## Ap2s1 – AP-2 complex subunit sigma in Rattus norvegicus

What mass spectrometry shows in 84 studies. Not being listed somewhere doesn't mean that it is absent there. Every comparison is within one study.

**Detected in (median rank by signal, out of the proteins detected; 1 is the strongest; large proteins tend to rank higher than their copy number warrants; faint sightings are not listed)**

spinal cord — #420 of 5500 (4 studies, 320 to 2700)
bone marrow mesenchymal stromal cells — #510 of 7300 (1 study)
cerebral cortex — #390 of 3900 (1 study)
lateral septum — #380 of 3800 (1 study)
trigeminal ganglion — #500 of 4800 (1 study)
brain — #440 of 3200 (9 studies, middle half 260 to 530)
frontal cortex — #600 of 5800 (2 studies, 160 to 1000)
medial amygdala — #570 of 4500 (1 study)
glomerulus — #680 of 6200 (1 study)
NR8383 cells — #720 of 6000 (1 study)
kidney tubules — #760 of 5900 (1 study)
neocortex — #580 of 3300 (1 study)
nucleus accumbens — #810 of 5900 (2 studies, 290 to 1300)
hippocampus — #720 of 4400 (9 studies, middle half 570 to 760)
cerebellum molecular layer — #810 of 5100 (1 study)
lung — #850 of 5100 (3 studies, 620 to 2100)
INS-1E cells — #970 of 6300 (2 studies, 640 to 1300)
cultured neuronal cells — #970 of 6300 (1 study)
atrial cardiomyocytes — #840 of 4400 (1 study)
neurointermediate lobe of pituitary — #1100 of 7400 (2 studies, 880 to 1300)
cerebellar white matter — #900 of 4900 (1 study)
INS-1 832/13 cells — #740 of 3200 (1 study)
retina — #350 of 690 (1 study)
PC12 cells — #800 of 2900 (2 studies, 700 to 910)
kidney — #970 of 4000 (6 studies, 470 to 2000)
oligodendrocyte precursor cells — #920 of 3400 (1 study)
spleen — #810 of 2600 (1 study)
R28 cells — #1100 of 4200 (1 study)
urine — #780 of 1900 (1 study)
spinal dorsal horn — #770 of 1700 (1 study)
liver — #1200 of 3500 (10 studies, middle half 990 to 1400)
medial prefrontal cortex — #1400 of 4500 (1 study)
testis — #1200 of 3000 (4 studies, 940 to 3200)
heart primordium — #1900 of 7200 (1 study)
primitive heart tube — #2000 of 7100 (1 study)
heart — #1700 of 4500 (6 studies, 1200 to 2700)
heart left ventricle — #1400 of 3300 (4 studies, 1300 to 2300)
thymus — #1600 of 3800 (1 study)
prostate — #1600 of 3900 (1 study)
cortical neurons — #1500 of 3300 (2 studies, 230 to 2900)
primary hepatocytes — #1300 of 2200 (1 study)
spermatids — #2000 of 4200 (1 study)
spermatocytes — #2100 of 4300 (1 study)
Sertoli cells — #2200 of 4400 (1 study)
cardiomyocytes — #2100 of 4000 (1 study)
left atrium — #2600 of 5600 (1 study)
cardiac fibroblasts — #1900 of 2800 (1 study)
right atrium — #2800 of 5700 (1 study)
astrocytes — #2400 of 3700 (1 study)
left ventricle — #2900 of 5400 (1 study)
right ventricle — #3100 of 5300 (1 study)
INS-1 cells — #3000 of 5000 (1 study)

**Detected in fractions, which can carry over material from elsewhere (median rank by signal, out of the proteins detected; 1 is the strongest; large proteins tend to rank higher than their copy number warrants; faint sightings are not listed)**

brain, synaptic vesicles — #47 of 2300 (2 studies, 36 to 58)
INS-1E cells, nucleus — #240 of 9300 (1 study)
hippocampus, synaptosomes — #280 of 2100 (1 study)
INS-1E cells, membranes — #620 of 9300 (1 study)
spermatids, manchette — #320 of 1700 (1 study)
INS-1E cells, cytoplasm — #650 of 6800 (1 study)
prefrontal cortex, non-synaptic mitochondria — #250 of 960 (1 study)
hippocampus, synaptoneurosomes — #750 of 3800 (1 study)
striatum, membranes — #620 of 2400 (1 study)
frontal cortex, synaptosomes — #1100 of 6700 (1 study)
liver, microsomes — #1500 of 5400 (1 study)

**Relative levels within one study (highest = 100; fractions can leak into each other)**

brain 100, kidney 26, lung 26, testis 17, down to heart 8
kidney 100, lung 86, testis 50, skeletal muscle 41
fractions of INS-1E cells: nucleus 100, cytoplasm 33, membranes 28, whole 23

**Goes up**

cryoapplication spinal cord injury site vs intact (15 h), in spinal cord of adult Sprague-Dawley rats: 1.7-fold (n=2)

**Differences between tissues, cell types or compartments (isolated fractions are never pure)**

synaptic vesicle fraction vs synaptosome fraction, in Rattus norvegicus brain: 13-fold higher (n=3)
brain vs liver, in Rattus norvegicus: 4.3-fold higher (n=3)
nucleus vs total lysate, in Rattus norvegicus INS-1E cells: 4.1-fold higher (n=3)
kidney vs liver, in Rattus norvegicus: 1.6-fold higher (n=3)
liver vs brain, in Rattus norvegicus: 6.5-fold lower (n=8, technical repeats)
leg muscle vs kidney, in Rattus norvegicus: 2.3-fold lower (n=4)
testis vs kidney, in Rattus norvegicus: 2-fold lower (n=4)